Title: Protein abundance in human A549 lung carcinoma cells [1-286 of 6293]

A549 is a widely used human lung adenocarcinoma line with features of alveolar type II epithelial cells. Cells were grown in DMEM with fetal bovine serum, harvested while subconfluent, and lysed whole in a hot SDS buffer. Proteins were measured by label-free shotgun mass spectrometry as part of a survey of eleven common human cell lines.

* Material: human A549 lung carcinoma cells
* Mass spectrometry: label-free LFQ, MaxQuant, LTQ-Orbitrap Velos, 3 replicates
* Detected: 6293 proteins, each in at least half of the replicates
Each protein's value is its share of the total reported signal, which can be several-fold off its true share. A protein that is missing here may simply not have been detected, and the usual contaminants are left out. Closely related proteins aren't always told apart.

EEF1A1 (Elongation factor 1-alpha 1) [P68104]: 0.91%; FLNA (Filamin-A) [P21333]: 0.88%; PLEC (Plectin) [Q15149]: 0.84%; AHNAK (Neuroblast differentiation-associated protein AHNAK) [Q09666]: 0.8%; ACTN4 (Alpha-actinin-4) [O43707]: 0.73%; MYH9 (Myosin-9) [P35579]: 0.7%; HSPA8 (Heat shock cognate 71 kDa protein) [P11142]: 0.6%; FLNB (Filamin-B) [O75369]: 0.54%; FASN (Fatty acid synthase) [P49327]: 0.54%; HSPD1 (60 kDa heat shock protein, mitochondrial) [P10809]: 0.54%; EEF2 (Elongation factor 2) [P13639]: 0.53%; ENO1 (Alpha-enolase) [P06733]: 0.51%; TUBB4B (Tubulin beta-4B chain) [P68371]: 0.51%; PKM (Pyruvate kinase PKM) [P14618]: 0.47%; G6PD (Glucose-6-phosphate 1-dehydrogenase) [P11413]: 0.47%; ALDH1A1 (Aldehyde dehydrogenase 1A1) [P00352]: 0.47%; CFL1 (Cofilin-1) [P23528]: 0.47%; CLTC (Clathrin heavy chain 1) [Q00610]: 0.46%; ANXA2/ANXA2P2 (Annexin A2) [P07355]: 0.45%; KRT18 (Keratin, type I cytoskeletal 18) [P05783]: 0.44%; PRKDC (DNA-dependent protein kinase catalytic subunit) [P78527]: 0.42%; HSP90AB1/HSP90AB3P (Heat shock protein HSP 90-beta) [P08238]: 0.4%; SPTAN1 (Spectrin alpha chain, non-erythrocytic 1) [Q13813]: 0.4%; LDHA (L-lactate dehydrogenase A chain) [P00338]: 0.39%; DYNC1H1 (Cytoplasmic dynein 1 heavy chain 1) [Q14204]: 0.37%.
SPTBN1 (Spectrin beta chain, non-erythrocytic 1) [Q01082]: 0.36%; VIM (Vimentin) [P08670]: 0.35%; UGDH (UDP-glucose 6-dehydrogenase) [O60701]: 0.34%; CCT4 (T-complex protein 1 subunit delta) [P50991]: 0.33%; TPI1 (Triosephosphate isomerase) [P60174]: 0.33%; LRPPRC (Leucine-rich PPR motif-containing protein, mitochondrial) [P42704]: 0.32%; NCL (Nucleolin) [P19338]: 0.31%; HSP90B1 (Endoplasmin) [P14625]: 0.31%; XRCC6 (X-ray repair cross-complementing protein 6) [P12956]: 0.31%; VCP (Transitional endoplasmic reticulum ATPase) [P55072]: 0.31%; AKR1B1 (Aldo-keto reductase family 1 member B1) [P15121]: 0.3%; NPM1 (Nucleophosmin) [P06748]: 0.29%; GDI2 (Rab GDP dissociation inhibitor beta) [P50395]: 0.28%; IQGAP1 (Ras GTPase-activating-like protein IQGAP1) [P46940]: 0.27%; HNRNPK (Heterogeneous nuclear ribonucleoprotein K) [P61978]: 0.27%; YWHAZ (14-3-3 protein zeta/delta) [P63104]: 0.27%; PGAM1 (Phosphoglycerate mutase 1) [P18669]: 0.26%; AKR1C3 (Aldo-keto reductase family 1 member C3) [P42330]: 0.25%; HSP90AA1 (Heat shock protein HSP 90-alpha) [P07900]: 0.25%; HSPA4 (Heat shock 70 kDa protein 4) [P34932]: 0.25%; RPL4 (Large ribosomal subunit protein uL4) [P36578]: 0.25%; AKR1B10 (Aldo-keto reductase family 1 member B10) [O60218]: 0.24%; PGD (6-phosphogluconate dehydrogenase, decarboxylating) [P52209]: 0.24%; YWHAE (14-3-3 protein epsilon) [P62258]: 0.24%; DHX9 (ATP-dependent RNA helicase A) [Q08211]: 0.23%.
RPS7 (Small ribosomal subunit protein eS7) [P62081]: 0.23%; ANXA1 (Annexin A1) [P04083]: 0.23%; LMNA (Prelamin-A/C) [P02545]: 0.23%; PGK1 (Phosphoglycerate kinase 1) [P00558]: 0.23%; NME2 (Nucleoside diphosphate kinase B) [P22392]: 0.23%; TKT (Transketolase) [P29401]: 0.22%; H2BC4/H2BC14 (Histone H2B type 1-C/E/F/G/I) [P62807]: 0.22%; SLC3A2 (Amino acid transporter heavy chain SLC3A2) [P08195]: 0.22%; PDIA3 (Protein disulfide-isomerase A3) [P30101]: 0.22%; PRDX1 (Peroxiredoxin-1) [Q06830]: 0.22%; ACLY (ATP-citrate synthase) [P53396]: 0.22%; DDX3X (ATP-dependent RNA helicase DDX3X) [O00571]: 0.21%; GPI (Glucose-6-phosphate isomerase) [P06744]: 0.21%; HNRNPU (Heterogeneous nuclear ribonucleoprotein U) [Q00839]: 0.21%; HNRNPH1 (Heterogeneous nuclear ribonucleoprotein H) [P31943]: 0.21%; DDX5 (Probable ATP-dependent RNA helicase DDX5) [P17844]: 0.21%; GAPDH (Glyceraldehyde-3-phosphate dehydrogenase) [P04406]: 0.21%; MDH2 (Malate dehydrogenase, mitochondrial) [P40926]: 0.2%; LDHB (L-lactate dehydrogenase B chain) [P07195]: 0.2%; RPN1 (Dolichyl-diphosphooligosaccharide--protein glycosyltransferase subunit 1) [P04843]: 0.2%; HNRNPL (Heterogeneous nuclear ribonucleoprotein L) [P14866]: 0.2%; TLN1 (Talin-1) [Q9Y490]: 0.2%; HSPA9 (Stress-70 protein, mitochondrial) [P38646]: 0.19%; ANXA5 (Annexin A5) [P08758]: 0.19%; PPP1CA (Serine/threonine-protein phosphatase PP1-alpha catalytic subunit) [P62136]: 0.19%.
PPIA (Peptidyl-prolyl cis-trans isomerase A) [P62937]: 0.19%; MSN (Moesin) [P26038]: 0.19%; STIP1 (Stress-induced-phosphoprotein 1) [P31948]: 0.19%; P4HB (Protein disulfide-isomerase) [P07237]: 0.19%; EIF4A1 (Eukaryotic initiation factor 4A-I) [P60842]: 0.18%; RPL3 (Large ribosomal subunit protein uL3) [P39023]: 0.18%; HSPA5 (Endoplasmic reticulum chaperone BiP) [P11021]: 0.18%; CANX (Calnexin) [P27824]: 0.18%; HNRNPA1 (Heterogeneous nuclear ribonucleoprotein A1) [P09651]: 0.18%; PTBP1 (Polypyrimidine tract-binding protein 1) [P26599]: 0.18%; ATP5F1B (ATP synthase F(1) complex subunit beta, mitochondrial) [P06576]: 0.18%; PPA1 (Inorganic pyrophosphatase) [Q15181]: 0.18%; ACTN1 (Alpha-actinin-1) [P12814]: 0.18%; SNRNP200 (U5 small nuclear ribonucleoprotein 200 kDa helicase) [O75643]: 0.17%; RPL7 (Large ribosomal subunit protein uL30) [P18124]: 0.17%; XRCC5 (X-ray repair cross-complementing protein 5) [P13010]: 0.17%; MYOF (Myoferlin) [Q9NZM1]: 0.17%; ATP2A2 (Sarcoplasmic/endoplasmic reticulum calcium ATPase 2) [P16615]: 0.17%; CCT5 (T-complex protein 1 subunit epsilon) [P48643]: 0.17%; HMGB1/HMGB1P1 (High mobility group protein B1) [P09429]: 0.17%; TPM3 (Tropomyosin alpha-3 chain) [P06753]: 0.16%; SEC24C (Protein transport protein Sec24C) [P53992]: 0.16%; RACK1 (Small ribosomal subunit protein RACK1) [P63244]: 0.16%; HSPA1 (Heat shock 70 kDa protein 1/2) [A8K5I0]: 0.16%; MTHFD1 (C-1-tetrahydrofolate synthase, cytoplasmic) [P11586]: 0.16%.
PRPF8 (Pre-mRNA-processing-splicing factor 8) [Q6P2Q9]: 0.16%; TPM2 (Tropomyosin beta chain) [P07951]: 0.16%; RPS15A (Small ribosomal subunit protein uS8) [P62244]: 0.16%; ALDOA (Fructose-bisphosphate aldolase A) [P04075]: 0.15%; HNRNPA2B1 (Heterogeneous nuclear ribonucleoproteins A2/B1) [P22626]: 0.15%; H4C1 (Histone H4) [P62805]: 0.15%; EPRS1 (Bifunctional glutamate/proline--tRNA ligase) [P07814]: 0.15%; TUBB (Tubulin beta chain) [P07437]: 0.15%; SFN (14-3-3 protein sigma) [P31947]: 0.15%; CCT8 (T-complex protein 1 subunit theta) [P50990]: 0.15%; UBA1 (Ubiquitin-like modifier-activating enzyme 1) [P22314]: 0.15%; TUFM (Elongation factor Tu, mitochondrial) [P49411]: 0.15%; TARS1 (Threonine--tRNA ligase 1, cytoplasmic) [P26639]: 0.14%; MYL6 (Myosin light polypeptide 6) [P60660]: 0.14%; RPS2 (Small ribosomal subunit protein uS5) [P15880]: 0.14%; IARS1 (Isoleucine--tRNA ligase, cytoplasmic) [P41252]: 0.14%; HSPH1 (Heat shock protein 105 kDa) [Q92598]: 0.14%; AHCY (Adenosylhomocysteinase) [P23526]: 0.14%; GCN1 (Stalled ribosome sensor GCN1) [Q92616]: 0.14%; AKR1C2 (Aldo-keto reductase family 1 member C2) [P52895]: 0.13%; RPSA (Small ribosomal subunit protein uS2) [P08865]: 0.13%; EPHX1 (Epoxide hydrolase 1) [P07099]: 0.13%; EEF1D (Elongation factor 1-delta) [P29692]: 0.13%; LMNB1 (Lamin-B1) [P20700]: 0.13%; DSTN (Destrin) [P60981]: 0.13%.
AARS1 (Alanine--tRNA ligase, cytoplasmic) [P49588]: 0.13%; EIF3M (Eukaryotic translation initiation factor 3 subunit M) [Q7L2H7]: 0.13%; RPL6 (Large ribosomal subunit protein eL6) [Q02878]: 0.13%; NONO (Non-POU domain-containing octamer-binding protein) [Q15233]: 0.13%; MCM7 (DNA replication licensing factor MCM7) [P33993]: 0.13%; VCL (Vinculin) [P18206]: 0.13%; FKBP4 (Peptidyl-prolyl cis-trans isomerase FKBP4) [Q02790]: 0.13%; RPLP1 (Large ribosomal subunit protein P1) [P05386]: 0.13%; DSP (Desmoplakin) [P15924]: 0.13%; ASNS (Asparagine synthetase [glutamine-hydrolyzing]) [P08243]: 0.13%; ATP5F1A (ATP synthase F(1) complex subunit alpha, mitochondrial) [P25705]: 0.13%; SUPT16H (FACT complex subunit SPT16) [Q9Y5B9]: 0.13%; EZR (Ezrin) [P15311]: 0.13%; RPS8 (Small ribosomal subunit protein eS8) [P62241]: 0.13%; CAND1 (Cullin-associated NEDD8-dissociated protein 1) [Q86VP6]: 0.13%; EIF3A (Eukaryotic translation initiation factor 3 subunit A) [Q14152]: 0.12%; HNRNPF (Heterogeneous nuclear ribonucleoprotein F) [P52597]: 0.12%; MAP1B (Microtubule-associated protein 1B) [P46821]: 0.12%; HNRNPM (Heterogeneous nuclear ribonucleoprotein M) [P52272]: 0.12%; XPO1 (Exportin-1) [O14980]: 0.12%; IPO5 (Importin-5) [O00410]: 0.12%; APEX1 (DNA repair nuclease/redox regulator APEX1) [P27695]: 0.12%; ANXA4 (Annexin A4) [P09525]: 0.12%; OLA1 (Obg-like ATPase 1) [Q9NTK5]: 0.12%; ATIC (Bifunctional purine biosynthesis protein ATIC) [P31939]: 0.12%.
MATR3 (Putative uncharacterized protein MATR3) [A8MXP9]: 0.12%; SFPQ (Splicing factor, proline- and glutamine-rich) [P23246]: 0.12%; RPS4X (Small ribosomal subunit protein eS4, X isoform) [P62701]: 0.12%; NAP1L1 (Nucleosome assembly protein 1-like 1) [P55209]: 0.12%; KTN1 (Kinectin) [Q86UP2]: 0.12%; TPM1 (Tropomyosin alpha-1 chain) [P09493]: 0.12%; TRIM28 (Transcription intermediary factor 1-beta) [Q13263]: 0.12%; AKR1A1 (Aldo-keto reductase family 1 member A1) [P14550]: 0.12%; AHNAK2 (Protein AHNAK2) [Q8IVF2]: 0.12%; SND1 (Staphylococcal nuclease domain-containing protein 1) [Q7KZF4]: 0.12%; TGM2 (Protein-glutamine gamma-glutamyltransferase 2) [P21980]: 0.12%; PARP1 (Poly [ADP-ribose] polymerase 1) [P09874]: 0.11%; PPIB (Peptidyl-prolyl cis-trans isomerase B) [P23284]: 0.11%; EEF1B2 (Elongation factor 1-beta) [P24534]: 0.11%; SYNCRIP (Heterogeneous nuclear ribonucleoprotein Q) [O60506]: 0.11%; SSB (Lupus La protein) [P05455]: 0.11%; EIF5A/EIF5AL1 (Eukaryotic translation initiation factor 5A-1) [P63241]: 0.11%; CALR (Calreticulin) [P27797]: 0.11%; SF3B1 (Splicing factor 3B subunit 1) [O75533]: 0.11%; SF3B3 (Splicing factor 3B subunit 3) [Q15393]: 0.11%; NQO1 (NAD(P)H dehydrogenase [quinone] 1) [P15559]: 0.11%; TALDO1 (Transaldolase) [P37837]: 0.11%; CCT3 (T-complex protein 1 subunit gamma) [P49368]: 0.11%; AHSA1 (Activator of 90 kDa heat shock protein ATPase homolog 1) [O95433]: 0.11%; PDIA4 (Protein disulfide-isomerase A4) [P13667]: 0.11%.
LCP1 (Plastin-2) [P13796]: 0.11%; PHB1 (Prohibitin 1) [P35232]: 0.11%; PPP2R1A (Serine/threonine-protein phosphatase 2A 65 kDa regulatory subunit A alpha isoform) [P30153]: 0.11%; RPS18 (Small ribosomal subunit protein uS13) [P62269]: 0.11%; CCT2 (T-complex protein 1 subunit beta) [P78371]: 0.11%; CACYBP (Calcyclin-binding protein) [Q9HB71]: 0.11%; COPA (Coatomer subunit alpha) [P53621]: 0.11%; VDAC1 (Non-selective voltage-gated ion channel VDAC1) [P21796]: 0.11%; GLUD1 (Glutamate dehydrogenase 1, mitochondrial) [P00367]: 0.11%; TPM4 (Tropomyosin alpha-4 chain) [P67936]: 0.11%; PSMA7 (Proteasome subunit alpha type-7) [O14818]: 0.1%; PHB2 (Prohibitin-2) [Q99623]: 0.1%; HNRNPC (Heterogeneous nuclear ribonucleoproteins C1/C2) [P07910]: 0.1%; ATP5PD (ATP synthase peripheral stalk subunit d, mitochondrial) [O75947]: 0.1%; DHX15 (ATP-dependent RNA helicase DHX15) [O43143]: 0.1%; EEF1G (Elongation factor 1-gamma) [P26641]: 0.1%; CAD (Multifunctional protein CAD) [P27708]: 0.1%; RPS9 (Small ribosomal subunit protein uS4) [P46781]: 0.1%; RPS3 (Small ribosomal subunit protein uS3) [P23396]: 0.1%; HNRNPR (Heterogeneous nuclear ribonucleoprotein R) [O43390]: 0.1%; RPS27A (Ubiquitin-ribosomal protein eS31 fusion protein) [P62979]: 0.1%; HSPB1 (Heat shock protein beta-1) [P04792]: 0.1%; ILF3 (Interleukin enhancer-binding factor 3) [Q12906]: 0.1%; MAPRE1 (Microtubule-associated protein RP/EB family member 1) [Q15691]: 0.1%; TRAP1 (Heat shock protein 75 kDa, mitochondrial) [Q12931]: 0.1%.
KHDRBS1 (KH domain-containing, RNA-binding, signal transduction-associated protein 1) [Q07666]: 0.1%; ARF1 (ADP-ribosylation factor 1) [P84077]: 0.1%; SLC25A6 (ADP/ATP translocase 3) [P12236]: 0.1%; TOP2A (DNA topoisomerase 2-alpha) [P11388]: 0.1%; YWHAQ (14-3-3 protein theta) [P27348]: 0.1%; RPN2 (Dolichyl-diphosphooligosaccharide--protein glycosyltransferase subunit 2) [P04844]: 0.099%; SHMT2 (Serine hydroxymethyltransferase, mitochondrial) [P34897]: 0.099%; TXN (Thioredoxin) [P10599]: 0.098%; WDR1 (WD repeat-containing protein 1) [O75083]: 0.098%; TOP1 (DNA topoisomerase 1) [P11387]: 0.097%; RAN (GTP-binding nuclear protein Ran) [P62826]: 0.096%; PABPC1/PABPC3 (Polyadenylate-binding protein 1) [P11940]: 0.096%; TCP1 (T-complex protein 1 subunit alpha) [P17987]: 0.096%; DPYSL2 (Dihydropyrimidinase-related protein 2) [Q16555]: 0.096%; GANAB (Neutral alpha-glucosidase AB) [Q14697]: 0.096%; H1-2 (Histone H1.2) [P16403]: 0.095%; RUVBL1 (RuvB-like 1) [Q9Y265]: 0.095%; KPNB1 (Importin subunit beta-1) [Q14974]: 0.093%; PA2G4 (Proliferation-associated protein 2G4) [Q9UQ80]: 0.093%; RBBP7 (Histone-binding protein RBBP7) [Q16576]: 0.092%; PFKP (ATP-dependent 6-phosphofructokinase, platelet type) [Q01813]: 0.092%; DDX39A (ATP-dependent RNA helicase DDX39A) [O00148]: 0.092%; SERBP1 (SERPINE1 mRNA-binding protein 1) [Q8NC51]: 0.092%; ACTR3 (Actin-related protein 3) [P61158]: 0.092%; NUMA1 (Nuclear mitotic apparatus protein 1) [Q14980]: 0.091%.
SRSF1 (Serine/arginine-rich splicing factor 1) [Q07955]: 0.091%; EEF1A2 (Elongation factor 1-alpha 2) [Q05639]: 0.091%; PYGB (Glycogen phosphorylase, brain form) [P11216]: 0.091%; FBL (rRNA 2'-O-methyltransferase fibrillarin) [P22087]: 0.09%; IPO7 (Importin-7) [O95373]: 0.09%; H3C15/H3-4/H3-5 (Histone H3.2) [Q71DI3]: 0.089%; HACD3 (Very-long-chain (3R)-3-hydroxyacyl-CoA dehydratase 3) [Q9P035]: 0.088%; PCNA (Proliferating cell nuclear antigen) [P12004]: 0.088%; HDGF (Hepatoma-derived growth factor) [P51858]: 0.088%; TXNRD1 (Thioredoxin reductase 1, cytoplasmic) [Q16881]: 0.088%; VDAC2 (Non-selective voltage-gated ion channel VDAC2) [P45880]: 0.088%; LGALS1 (Galectin-1) [P09382]: 0.087%; RPL30 (Large ribosomal subunit protein eL30) [P62888]: 0.087%; PRMT1 (Protein arginine N-methyltransferase 1) [Q99873]: 0.087%; MCM6 (DNA replication licensing factor MCM6) [Q14566]: 0.087%; CTSD (Cathepsin D) [P07339]: 0.087%; PDCD6IP (Programmed cell death 6-interacting protein) [Q8WUM4]: 0.087%; HNRNPA3 (Heterogeneous nuclear ribonucleoprotein A3) [P51991]: 0.086%; PNP (Purine nucleoside phosphorylase) [P00491]: 0.086%; DDX21 (Nucleolar RNA helicase 2) [Q9NR30]: 0.086%; ARHGDIA (Rho GDP-dissociation inhibitor 1) [P52565]: 0.084%; KYNU (Kynureninase) [Q16719]: 0.083%; PFN1 (Profilin-1) [P07737]: 0.082%; SERPINH1 (Serpin H1) [P50454]: 0.082%; DDB1 (DNA damage-binding protein 1) [Q16531]: 0.082%.
PDIA6 (Protein disulfide-isomerase A6) [Q15084]: 0.082%; RBMX (RNA-binding motif protein, X chromosome) [P38159]: 0.082%; RPL5 (Large ribosomal subunit protein uL18) [P46777]: 0.082%; NUDC (Nuclear migration protein nudC) [Q9Y266]: 0.081%; CHORDC1 (Cysteine and histidine-rich domain-containing protein 1) [Q9UHD1]: 0.08%; COPB1 (Coatomer subunit beta) [P53618]: 0.08%; HNRNPH3 (Heterogeneous nuclear ribonucleoprotein H3) [P31942]: 0.08%; PLS3 (Plastin-3) [P13797]: 0.08%; EIF3B (Eukaryotic translation initiation factor 3 subunit B) [P55884]: 0.08%; RARS1 (Arginine--tRNA ligase, cytoplasmic) [P54136]: 0.079%; S100A6 (Protein S100-A6) [P06703]: 0.079%; RPL15 (Large ribosomal subunit protein eL15) [P61313]: 0.079%; ARPC2 (Actin-related protein 2/3 complex subunit 2) [O15144]: 0.079%; FKBP3 (Peptidyl-prolyl cis-trans isomerase FKBP3) [Q00688]: 0.078%; EIF2S3/EIF2S3B (Eukaryotic translation initiation factor 2 subunit 3) [P41091]: 0.078%; GSTP1 (Glutathione S-transferase P) [P09211]: 0.078%; PSMD2 (26S proteasome non-ATPase regulatory subunit 2) [Q13200]: 0.077%; CSE1L (Exportin-2) [P55060]: 0.077%; RPS5 (Small ribosomal subunit protein uS7) [P46782]: 0.077%; NOP56 (Nucleolar protein 56) [O00567]: 0.077%; RPS17 (Small ribosomal subunit protein eS17) [P08708]: 0.077%; HNRNPUL1 (Heterogeneous nuclear ribonucleoprotein U-like protein 1) [Q9BUJ2]: 0.076%; SLC25A3 (Solute carrier family 25 member 3) [Q00325]: 0.076%; LTA4H (Leukotriene A-4 hydrolase) [P09960]: 0.076%; LONP1 (Lon protease homolog, mitochondrial) [P36776]: 0.076%.
RAB1A (Ras-related protein Rab-1A) [P62820]: 0.076%; EFTUD2 (116 kDa U5 small nuclear ribonucleoprotein component) [Q15029]: 0.076%; TPR (Nucleoprotein TPR) [P12270]: 0.076%; USP5 (Ubiquitin carboxyl-terminal hydrolase 5) [P45974]: 0.075%; NOMO2 (BOS complex subunit NOMO2) [Q5JPE7]: 0.075%; GTPBP4 (GTP-binding protein 4) [Q9BZE4]: 0.075%; SLC25A5 (ADP/ATP translocase 2) [P05141]: 0.075%; SRSF7 (Serine/arginine-rich splicing factor 7) [Q16629]: 0.074%; ATP5PO (ATP synthase peripheral stalk subunit OSCP, mitochondrial) [P48047]: 0.074%; DDX39B (Spliceosome RNA helicase DDX39B) [Q13838]: 0.074%; H2AC11/H2AC18/H2AC20/… (Histone H2A type 1) [P0C0S8]: 0.074%.

Several enzymes regulated by the NRF2 antioxidant response rank unusually high, including ALDH1A1, AKR1C3, AKR1B10, G6PD and PGD, which fits this line's strong detoxification programme. Very large cytoskeletal proteins such as filamin A, plectin and AHNAK sit near the top, partly because summed peptide intensity favours long proteins that yield many peptides.